# ATP11B (Phospholipid-transporting ATPase IF), Homo sapiens

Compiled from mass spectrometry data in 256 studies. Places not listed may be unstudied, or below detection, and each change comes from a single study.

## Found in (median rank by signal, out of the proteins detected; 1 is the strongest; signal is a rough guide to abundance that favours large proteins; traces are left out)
- esophageal epithelium; no. 240 of 2500 (1 study)
- neutrophils; no. 810 of 3100 (4 studies, 510 to 2200)
- red blood cells; no. 370 of 550 (1 study)
- CD8+ CAR-T cells; no. 1300 of 6400 (1 study)
- blood neutrophils; no. 1100 of 3800 (9 studies, middle half 820 to 1200)
- cerebral cortex; no. 1600 of 6100 (2 studies, 1200 to 2000)
- peripheral blood leukemia cells; no. 1700 of 5600 (3 studies, 1500 to 2100)
- blood platelets; no. 1400 of 3700 (2 studies, 830 to 1900)
- BT-20 cells; no. 2000 of 8100 (1 study)
- blood; no. 1300 of 3400 (1 study)
- esophagus; no. 1600 of 3900 (2 studies, 490 to 2700)
- organotypic epidermis; no. 2100 of 6700 (1 study)
- thoracic aorta; no. 2200 of 6800 (1 study)
- N/TERT-1 keratinocytes; no. 2200 of 6900 (1 study)
- COR-L24 cells; no. 2500 of 8500 (1 study)
- cervical squamous cell carcinoma cells; no. 2300 of 6300 (1 study)
- peripheral blood AML blasts; no. 2100 of 5500 (1 study)
- A549-ACE2 cells (Homo sapiens with Severe acute respiratory syndrome coronavirus 2); no. 2200 of 5700 (1 study)
- NALM-6 cells; no. 2700 of 8100 (1 study)
- pelvis bone marrow; no. 2200 of 5500 (1 study)
- Calu-3 cells (Homo sapiens with Severe acute respiratory syndrome coronavirus 2); no. 2600 of 7400 (2 studies, 2100 to 3100)
- NCI-H929 cells; no. 2800 of 8500 (1 study)
- low-density neutrophils; no. 1800 of 3200 (1 study)
- platelets; no. 1900 of 3500 (4 studies, 1700 to 2100)
- sputum; no. 1700 of 2600 (1 study)
- sperm; no. 2300 of 5000 (1 study)
- monocyte-derived macrophages; no. 2600 of 6300 (2 studies, 950 to 4300)
- Calu-3 cells; no. 2800 of 7400 (1 study)
- skull bone marrow; no. 2200 of 4300 (1 study)
- low-grade serous ovarian cancer cells; no. 2000 of 3400 (1 study)
- brain microvascular endothelial cells; no. 2300 of 4400 (2 studies, 1300 to 3200)
- choroid plexus organoids; no. 2700 of 6300 (1 study)
- skin-derived mast cells; no. 2200 of 4100 (1 study)
- Ewing sarcoma cells; no. 3000 of 7300 (1 study)
- OCI-Ly1 cells; no. 3100 of 7900 (1 study)
- dermal microvascular endothelial cells; no. 2800 of 6500 (1 study)
- SCaBER cells; no. 2600 of 5400 (1 study)
- HL-60 cells; no. 2700 of 5500 (2 studies, 2600 to 2800)
- SU.86.86 cells; no. 3300 of 7900 (1 study)
- MCF10A cells; no. 3200 of 7800 (2 studies, 1500 to 5000)
- Huh7 cells; no. 3300 of 7900 (6 studies, 2000 to 5400)
- peripheral blood mononuclear cells; no. 2900 of 6100 (4 studies, 1500 to 4500)
- MDA-MB-468 cells; no. 3900 of 11000 (1 study)
- MM.1S cells; no. 2900 of 5900 (5 studies, 1400 to 3900)
- valve interstitial cells; no. 3300 of 7600 (1 study)
- AML cells; no. 2900 of 5800 (2 studies, 2100 to 3800)
- GAMG cells; no. 3100 of 6600 (1 study)
- vertebra bone marrow; no. 2900 of 5400 (1 study)
- OV231 cells; no. 3300 of 7200 (1 study)
- T cells; no. 2900 of 5300 (2 studies, 2700 to 3100)
- pelvis; no. 2900 of 5400 (1 study)
- JJN-3 cells; no. 3600 of 8400 (1 study)
- HT-1080 cells; no. 3700 of 8500 (2 studies, 3700 to 3800)
- Huh7 cells (Homo sapiens with SARS coronavirus); no. 3300 of 6500 (1 study)
- skin organoid epidermis; no. 3400 of 7100 (1 study)
- LM2 cells; no. 3600 of 7400 (1 study)
- RC-K8 cells; no. 3700 of 7800 (1 study)
- bile duct; no. 2900 of 4600 (1 study)
- Caco-2 cells; no. 3700 of 7400 (1 study)
- Caco-2 cells (Homo sapiens with Severe acute respiratory syndrome coronavirus 2); no. 3700 of 7400 (1 study)
- iPSC-derived microglia; no. 3500 of 6500 (1 study)
- synovial membrane; no. 3600 of 7000 (1 study)
- MDA-MB-231 cells; no. 4200 of 9300 (5 studies, 3800 to 4900)
- Hs 578T cells; no. 3300 of 5800 (1 study)
- craniopharyngioma; no. 3200 of 5300 (1 study)
- intestinal epithelial cell monolayers; no. 3200 of 5500 (1 study)
- occipital artery; no. 2800 of 4200 (1 study)
- fibroblasts; no. 3800 of 7300 (3 studies, 3700 to 4600)
- LS1034 cells; no. 3900 of 7900 (1 study)
- KYSE-270 cells; no. 4000 of 8300 (1 study)
- proximal tubular epithelial cells; no. 3500 of 6400 (1 study)
- fibroblasts (Homo sapiens with Murine respirovirus); no. 3800 of 7300 (1 study)
- K562 cells; no. 3800 of 7100 (9 studies, middle half 3100 to 4300)
- colorectal tumor; no. 4000 of 8000 (2 studies, 3800 to 4300)
- A375 cells; no. 4300 of 9000 (1 study)
- VCaP cells; no. 3800 of 7100 (1 study)
- fibroblasts (Homo sapiens with human cytomegalovirus); no. 3700 of 6600 (1 study)
- SNU-C5 cells (Homo sapiens with Escherichia coli); no. 4300 of 9100 (1 study)
- HCT116 cells; no. 4100 of 8200 (4 studies, 3800 to 6400)
- OPM-2 cells; no. 4100 of 8100 (1 study)
- SW480 cells; no. 4200 of 8500 (3 studies, 4100 to 5100)
- SNU-C5 cells; no. 4100 of 8000 (1 study)
- U2OS cells; no. 3700 of 6700 (6 studies, 2100 to 5300)
- THP-1 macrophages (Homo sapiens with Vaccinia virus); no. 3900 of 7200 (1 study)
- HFFF-TERT fibroblasts (Homo sapiens with Human betaherpesvirus 5); no. 4000 of 7800 (1 study)
- fibroblasts (Homo sapiens with Human betaherpesvirus 5); no. 3800 of 6900 (1 study)
- CD4+ T cells; no. 4100 of 7700 (2 studies, 3600 to 4500)
- PEO1 cells; no. 3700 of 6300 (1 study)
- HMy2.C1R cells; no. 4100 of 7700 (1 study)
- dermal fibroblasts; no. 3500 of 5700 (1 study)
- AMO-1 cells; no. 3400 of 5300 (1 study)
- RKO cells; no. 3800 of 6500 (2 studies, 3300 to 4300)
- Jurkat cells; no. 4100 of 7500 (7 studies, 1900 to 4900)
- TIG-3 cells; no. 3900 of 6700 (1 study)
- OVCAR-3 cells; no. 4500 of 8700 (2 studies, 2700 to 6300)
- SW620 cells; no. 4300 of 7900 (1 study)
- foreskin fibroblasts; no. 4100 of 7200 (1 study)
- colorectal cancer organoids; no. 3800 of 6300 (2 studies, 3700 to 4000)
- GP2d cells; no. 4000 of 6700 (1 study)
- kidney tubular epithelial cells; no. 4600 of 9200 (1 study)
- Huh7 cells (Homo sapiens with Severe acute respiratory syndrome coronavirus 2); no. 4200 of 7600 (1 study)
- Flp-In T-REx 293 cells; no. 4400 of 8300 (1 study)
- renal proximal tubular epithelial cells; no. 3900 of 6400 (1 study)
- renal proximal tubular epithelial cells (Homo sapiens with BK polyomavirus); no. 3900 of 6400 (1 study)
- BE(2)-C cells; no. 4200 of 7400 (1 study)
- ovarian tumor; no. 4600 of 8900 (1 study)
- placenta barrier model; no. 4100 of 7000 (1 study)
- LNCaP cells; no. 3900 of 6300 (3 studies, 3400 to 5300)
- THP-1 macrophages; no. 4200 of 7100 (1 study)
- MOLT-4 cells; no. 3900 of 6100 (1 study)
- HEK293 cells; no. 4500 of 8100 (6 studies, 4000 to 6100)
- DU145 cells; no. 3900 of 6000 (1 study)
- THP-1 cells; no. 3900 of 6100 (4 studies, 2600 to 4500)
- pancreatic tumor; no. 4500 of 8200 (2 studies, 4400 to 4700)
- SKM-1 cells; no. 3900 of 6000 (1 study)
- OE33 cells; no. 3700 of 5500 (1 study)
- K029A cells; no. 4100 of 6600 (1 study)
- cultured breast cell line; no. 4200 of 6900 (1 study)
- cultured cancer cells; no. 4600 of 8300 (1 study)
- MelJuSo cells; no. 4100 of 6700 (1 study)
- vertebra; no. 3800 of 5700 (1 study)
- cardiac organoids; no. 4100 of 6600 (1 study)
- OV81.2 cells; no. 4300 of 7200 (1 study)
- liver metastasis; no. 4300 of 7000 (1 study)
- U1 cells (Homo sapiens with Human immunodeficiency virus 1); no. 4100 of 6400 (1 study)
- intestinal organoid monolayers (Homo sapiens with microbial community); no. 4100 of 6300 (1 study)
- bone marrow plasma cells; no. 4000 of 5900 (1 study)
- MCF7 cells; no. 4700 of 8300 (5 studies, 4300 to 5800)
- PSN1 cells; no. 4900 of 8900 (1 study)
- TEX cells; no. 4300 of 6800 (1 study)
- SEM cells; no. 4700 of 8100 (1 study)
- Ramos cells; no. 4300 of 6700 (2 studies, 3800 to 4700)
- MRC-5 cells; no. 4000 of 5900 (1 study)
- induced pluripotent stem cells; no. 4500 of 7200 (1 study)
- KM12L4a cells; no. 3900 of 5600 (1 study)
- ARPE-19 cells; no. 4800 of 8300 (1 study)
- SH-SY5Y cells; no. 5100 of 9400 (5 studies, 4400 to 6500)
- SaOS-2 cells; no. 4400 of 7000 (1 study)
- hepatic stellate cells; no. 4300 of 6400 (1 study)
- NB4 cells; no. 4100 of 6000 (1 study)
- mesangial cells; no. 4400 of 6800 (1 study)
- umbilical vein endothelial cells; no. 4300 of 6500 (1 study)
- MRC-5 cells (Homo sapiens with Simian adenovirus Y25 with Severe acute respiratory syndrome coronavirus 2); no. 4100 of 5900 (1 study)
- A673 cells; no. 4300 of 6300 (1 study)
- iPSC-derived cardiomyocytes; no. 5000 of 8800 (2 studies, 3100 to 7000)
- A549 cells (Homo sapiens with Influenza A virus); no. 5100 of 8800 (2 studies, 4000 to 6200)
- PC-3 cells; no. 5100 of 9000 (1 study)
- OCI-AML2 cells; no. 4200 of 6100 (1 study)
- PANC-1 cells; no. 5000 of 8500 (2 studies, 5000 to 5100)
- 293T cells; no. 4800 of 7600 (1 study)
- enteroids; no. 4300 of 6300 (1 study)
- 293T cells (Homo sapiens with Severe acute respiratory syndrome coronavirus 2); no. 4800 of 7600 (1 study)
- LPS141 cells; no. 4500 of 6600 (1 study)
- NCI-H1568 cells; no. 4700 of 7200 (1 study)
- DLD-1 cells; no. 5200 of 8900 (3 studies, 3500 to 5400)
- mesenchymal stem cells; no. 4800 of 7500 (1 study)
- embryoid bodies; no. 4700 of 7200 (1 study)
- HaCaT cells; no. 5300 of 9000 (2 studies)
- HT-29 cells; no. 5300 of 9100 (3 studies, 2800 to 5500)
- IMR-90 cells; no. 5300 of 8800 (1 study)
- D283 Med cells; no. 5500 of 9600 (1 study)
- Huh7 cells (Homo sapiens with MERS coronavirus); no. 4700 of 6900 (1 study)
- U937 cells; no. 4700 of 6800 (2 studies, 4400 to 4900)
- leukemic stem/progenitor cells; no. 5000 of 7800 (1 study)
- LP-1 cells; no. 5100 of 8100 (1 study)
- LS180 cells; no. 5900 of 11000 (1 study)
- 1BR3-hTERT cells; no. 4900 of 7400 (1 study)
- MV4-11 cells; no. 4900 of 7400 (3 studies, 4500 to 5100)
- MIA PaCa-2 cells; no. 4800 of 7000 (1 study)
- SUM159PT cells; no. 4900 of 7200 (1 study)
- iPSC-derived neurons; no. 5300 of 8200 (2 studies, 5100 to 5400)
- H441 cells; no. 5100 of 7600 (1 study)
- 22Rv1 cells; no. 5000 of 7300 (1 study)
- NCI-H660 cells; no. 5700 of 9500 (1 study)
- lung; no. 5900 of 9800 (2 studies, 5700 to 6100)
- head and neck squamous cell carcinoma tumor; no. 5800 of 9200 (1 study)
- SK-MEL-28 cells; no. 6200 of 11000 (1 study)
- T-REx-293 cells; no. 5700 of 8900 (1 study)
- prefrontal cortex; no. 5900 of 8500 (1 study)
- 1321N1 cells; no. 6700 of 11000 (1 study)
- HEK293T cells; no. 6200 of 9000 (4 studies, 3700 to 7000)

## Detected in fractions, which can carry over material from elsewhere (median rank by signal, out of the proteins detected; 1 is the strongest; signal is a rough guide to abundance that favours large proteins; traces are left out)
- plasma cells, cell surface; no. 450 of 3500 (1 study)
- myeloma cell lines, cell surface; no. 220 of 850 (1 study)
- K562 cells, lysosomes; no. 490 of 3700 (1 study)
- L363 cells, cell surface; no. 510 of 3000 (1 study)
- ARH-77 cells, cell surface; no. 500 of 2500 (1 study)
- TOM-1 cells, cell surface; no. 540 of 2300 (1 study)
- EBV B lymphoblastoid cells, cell surface; no. 590 of 2700 (1 study)
- RPMI 8226 cells, cell surface; no. 660 of 3400 (1 study)
- SUP-B15 cells, cell surface; no. 580 of 2300 (1 study)
- SiHa cells, cytoplasm; no. 600 of 2200 (1 study)
- KOPN-8 cells, cell surface; no. 610 of 2100 (1 study)
- MM.1S cells, cell surface; no. 710 of 2900 (1 study)
- AMO-1 cells, cell surface; no. 710 of 2600 (1 study)
- SEM cells, cell surface; no. 710 of 2400 (1 study)
- K562 cells, lysosomal insoluble fraction; no. 880 of 3600 (1 study)
- P493-6 cells, membranes; no. 800 of 2700 (1 study)
- fibroblasts, organelles (Homo sapiens with Murine respirovirus); no. 1600 of 6700 (1 study)
- fibroblasts, organelles; no. 1600 of 6700 (1 study)
- metastatic melanoma tissue, extracellular vesicles; no. 1800 of 6000 (1 study)

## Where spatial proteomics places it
- Golgi apparatus, including endosome and lysosome; HCC827 cells, MCF7 cells, NCI-H322 cells
- endosome; U2OS cells

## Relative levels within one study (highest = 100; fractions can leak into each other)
- HCC70 cells 100, HCC1937 cells 80, HCC1954 cells 68, MCF7 cells 54, down to SK-BR-3 cells 34
- HCC38 cells 100, BT-20 cells 88, HCC1419 cells 71, HCC1143 cells 71, down to CAL-51 cells 38
- HT-29 cells 100, RKO cells 46, induced pluripotent stem cells 34
- TOM-1 cells cell surface 100, EBV B lymphoblastoid cells cell surface 73, SUP-B15 cells cell surface 69, KOPN-8 cells cell surface 61, down to BV-173 cells cell surface 16
- HL-60 cells 100, MM1 cells 84, SKM-1 cells 50, THP-1 cells 41, down to RS4;11 cells 13
- TALL-104 cells 100, MOLT-16 cells 58, P12-ICHIKAWA cells 57, CCRF-CEM cells 55, down to Kasumi-2 cells 26
- COR-L24 cells 100, SU.86.86 cells 65, KYSE-270 cells 40
- Caco-2 cells membranes 100, PNT2 cells membranes 25
- U2OS cells 100, RPE1 cells 90, HCT116 cells 72, HEK293T cells 49
- Jurkat cells 100, GAMG cells 40, LNCaP cells 33, RKO cells 32, down to A549 cells 5
- NOMO-1 cells 100, K562 cells 39, MOLM-16 cells 22
- fractions of HEK293T cells: REEP5-positive ER membrane vesicles 100, microsomes 24, whole 8
- fractions of MDA-MB-231 cells: large extracellular vesicles 100, motile vesicles 73, blebbisomes 56, small extracellular vesicles 37

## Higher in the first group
- human ASC/TERT1 adipose-derived mesenchymal stem cells carrying an empty vector | osteogenic induction for 14 days vs growth medium (day 0), mock control cells | 1.8x (n=3)
- extracellular vesicles isolated from the interstitium of human colon tissue | colon tumour vs non-tumour mucosa | 1.5x (n=10)
- cultured human cells | STM METTL3 inhibitor vs DMSO | 1.5x (n=4)
- human EW-1 Ewing sarcoma cells with doxycycline-inducible EWSR1-FLI1 shRNA | doxycycline-induced EWSR1-FLI1 knockdown vs untreated | 1.6x (n=3)
- human HCT116 colorectal cancer cells | BRG1 knockout after 8 months vs early time point | 1.3x (n=2)
- CD34-positive hematopoietic stem cells from mobilized peripheral blood of healthy donors, expanded in vitro | 14 days on 2D polystyrene vs day 0 | 2.2x (n=4)
- CD34-positive hematopoietic stem cells from mobilized peripheral blood of healthy donors, expanded in vitro | 14 days on 3D PDMS scaffolds vs day 0 | 2.2x (n=4)
- human HT-29 colorectal adenocarcinoma cells | 50 µM mitragynine (24 h) vs DMSO vehicle | 1.5x (n=5)
- induced hepatocytes differentiated from human iPSCs in culture vs human induced pluripotent stem cells | induced hepatocytes vs iPSCs, both control | 1.7x (n=5)
- human hiPSC-derived Ngn2-induced neurons vs human hiPSCs | Ngn2-induced neurons (18 days) vs hiPSCs | 3.2x (n=2)
- H9 human embryonic stem cells differentiating into induced neurons by NGN2 induction | day 1 vs day 0 of neuronal differentiation | 1.7x (n=2)
- H9 human embryonic stem cells differentiating into induced neurons by NGN2 induction | day 2 vs day 0 of neuronal differentiation | 2.1x (n=2)
- H9 human embryonic stem cells differentiating into induced neurons by NGN2 induction | day 4 vs day 0 of neuronal differentiation | 2.2x (n=2)
- H9 human embryonic stem cells differentiating into induced neurons by NGN2 induction | day 6 vs day 0 of neuronal differentiation | 1.9x (n=2); this study has 3 more such comparisons
- human iPSC-derived cells carrying doxycycline-inducible NGN2, cultured feeder-free | day 7 of neuronal induction vs undifferentiated iPSCs | 1.9x (n=3)
- human iPSC-derived cells carrying doxycycline-inducible NGN2, cultured feeder-free | day 14 of neuronal induction vs undifferentiated iPSCs | 1.9x (n=3)
- human induced pluripotent stem cells differentiated into keratinocytes in culture | day 17 of differentiation vs day 0 | 2.7x (n=5)
- human KOLF2.1J iPSCs differentiated into neurons in culture | day 3 of neuronal differentiation vs undifferentiated iPSCs | 2.1x (n=5)
- human Ff-I01 iPSCs differentiated into hepatocyte-like cells in 2D culture | day 13 of differentiation vs day 0 iPSCs | 2.2x (n=3)
- human K029A melanoma cells | pitavastatin (24 h) vs DMSO, in BRAF-inhibitor resistant cells | 1.3x (n=3)
- lysosomes isolated by Lyso-IP from human K562 CRISPRi cells (total lysosomal extract) | ATP6V1E1 knockdown vs non-targeting control | 1.6x (n=3)
- human LNCaP prostate cancer cells vs human RWPE-1 benign prostate epithelial cells | LNCaP prostate cancer cells vs benign RWPE-1 cells, both in MEM | 1.7x (n=3)
- membrane proteins from human lung adenocarcinoma cell lines | CL1-5 cell line vs CL1-0 cell line | 2.3x (n=3)
- early-stage non-small cell lung cancer tumours | squamous cell carcinoma vs adenocarcinoma | 1.3x (n=32)
- cytosolic fraction of human MB135 myoblasts with inducible PABPN1 Ala16 | doxycycline-induced expanded PABPN1 (Ala16) vs vehicle | 2.2x (n=3)
- human MCF7 breast cancer cells | long-term estrogen deprivation vs parental regular medium | 2x (n=3)
- human MDA-MB-231 breast cancer cells | palbociclib (7 days) vs DMSO, in serum-containing medium | 1.5x (n=2)
- human OMM2.5 uveal melanoma cells expressing Cas9 with a doxycycline-inducible CDS2 sgRNA | doxycycline-induced CDS2 knockout vs DMSO vehicle | 1.5x (n=3)
- human PC3 prostate cancer cells vs human RWPE-1 benign prostate epithelial cells | PC3 prostate cancer cells vs benign RWPE-1 cells, both in MEM | 1.6x (n=3)
- human SK-MEL-2 melanoma cells | CDS2 knockout vs control sgRNA | 1.7x (n=4)
- human SW1222 colorectal cancer cells | hypoxia vs normoxia, both at pH 6.4 | 1.9x (n=3)
- human SW1222 colorectal cancer cells | acidic pH 6.4 vs pH 7.4, both in hypoxia | 1.5x (n=3)
- PMA-differentiated human THP-1 macrophages | MVA infection (12 h) vs mock-infected (12 h) | 1.5x (n=2)
- PMA-differentiated human THP-1 macrophages | MVA infection with cytosine arabinoside (12 h) vs mock-infected (12 h) | 1.4x (n=2)
- human naive pluripotent stem cells differentiated in 2D culture toward trophectoderm | 2% DMSO vs N2B27 medium without DMSO | 1.7x

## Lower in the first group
- primary human brain astrocytes cultured from healthy cortical tissue | HIV-1 and SARS-CoV-2 co-infection vs mock | 1.4x (n=3)
- primary B cells isolated from human peripheral blood and cultured | EBV infection (2 days) vs uninfected | 1.3x (n=3)
- primary B cells isolated from human peripheral blood and cultured | EBV infection (4 days) vs uninfected | 1.5x (n=3)
- primary B cells isolated from human peripheral blood and cultured | EBV infection (7 days) vs uninfected | 1.3x (n=3)
- human HEK293T cells | MARCHF6 knockout vs non-targeting control | 1.4x (n=3)
- human induced pluripotent stem cells 201B7 vs human dermal fibroblasts HDF1388 in culture | iPSC 201B7 vs parental dermal fibroblasts | 2.8x (n=3)
- human induced pluripotent stem cells differentiated into keratinocytes in culture | passage 0 vs day 17 of differentiation | 2.6x (n=5)
- human K029A melanoma cells | chronic BRAF-inhibitor resistant vs parental, both DMSO-treated | 1.5x (n=3)
- tissue-engineered human veins | reconditioning with whole blood vs decellularized | 1.3x (n=15)

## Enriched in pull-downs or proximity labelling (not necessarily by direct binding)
- cell surface of human 293T cells | biotinylated glycoproteins vs non-biotinylated background, TECPR2 mutant cells | 43x (n=4)
- acyl-biotin exchange pull-downs from human HEK293T cells | with hydroxylamine vs without hydroxylamine | quantified only in with hydroxylamine (n=2)
- anti-GFP pull-downs from human MCF-7 cells overexpressing GFP-tagged proteins vs anti-GFP pull-downs from human MCF-7 cells overexpressing GFP | GFP-TSPN6 pull-down vs GFP alone | quantified only in GFP-TSPN6 (n=4)
- streptavidin pull-downs from patient-derived glioblastoma culture U3047MG | endocytosed biotinylated capture vs control capture, hypoxia | quantified only in Endocytosed hypoxia (n=3)
- streptavidin pull-downs from patient-derived glioblastoma culture U3017MG | endocytosed biotinylated capture vs control capture, hypoxia | 4.6x (n=3)

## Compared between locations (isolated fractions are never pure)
- Homo sapiens CD4+ T cells | membrane/organelle fraction vs cytosol, resting cells | 3.6x higher (n=3)
- Homo sapiens | HepG2 cells vs PH5CH hepatocytes | 3x higher (n=3)
- Homo sapiens | HT-29 cells vs iPSCs | 3x higher (n=3)
- Homo sapiens | low-density vs normal-density neutrophils, both from G-CSF-treated donors | 4.4x lower (n=6)
- Homo sapiens | low-density vs normal-density neutrophils, both after surgery | 8.7x lower (n=4)
- extracellular vesicles from human MDA-MB-231 breast cancer cells | MoVes vs small EVs | 2x higher (n=3)
- human neural stem cells | nucleus vs cytosol | 1.5x higher (n=4)
- Homo sapiens | skull vs pelvis | 1.6x lower (n=15)
- Homo sapiens | whole adipose tissue vs stromal vascular fraction | 1.6x lower (n=7)

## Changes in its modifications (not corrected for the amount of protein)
- S1154 phosphorylation (Q9Y2G3): human HaCaT cells | 10% serum (10 min) vs untreated | 2.3x higher (n=4)
- S1154 phosphorylation (Q9Y2G3): human ML-1 cells | 10% serum (10 min) vs untreated | 2.3x higher (n=4)
- S1154 phosphorylation (Q9Y2G3): human OVCAR5 ovarian cancer cells | cisplatin for 24 h vs untreated, V5 control cells | quantified only in V5 untreated (n=4)
- S1154 phosphorylation (Q9Y2G3): human RPE1 epithelial cells | DYRK1B-SFB overexpression (doxycycline, 36 h) vs DYRK1B control line | 1.6x higher (n=2)
- S1154 phosphorylation (Q9Y2G3): human RPE-1 retinal pigment epithelial cells | DYRK1A(WT)-SFB overexpression vs parental | 1.5x higher (n=4)
- S1154 phosphorylation (Q9Y2G3): human RPE-1 retinal pigment epithelial cells | kinase-dead DYRK1A(K188R)-SFB vs wild-type DYRK1A-SFB overexpression | 1.5x lower (n=4)
- S1154 phosphorylation (Q9Y2G3): human skin-derived mast cells cultured from skin | SCF (8 min) vs untreated | 2.2x higher (n=3)
- S1154 phosphorylation (Q9Y2G3): human skin-derived mast cells cultured from skin | SCF (30 min) vs untreated | 2.2x higher (n=3)
- S1154 phosphorylation (Q9Y2G3): human skin-derived mast cells cultured from foreskin tissue | SCF (8 min) vs untreated | 2.2x higher (n=3)
- S1154 phosphorylation (Q9Y2G3): human skin-derived mast cells cultured from foreskin tissue | SCF (30 min) vs untreated | 2.2x higher (n=3)
- S1154 phosphorylation (Q9Y2G3): human SU-DHL-4 cells | additional 10% serum (10 min) vs untreated | 1.8x higher (n=4)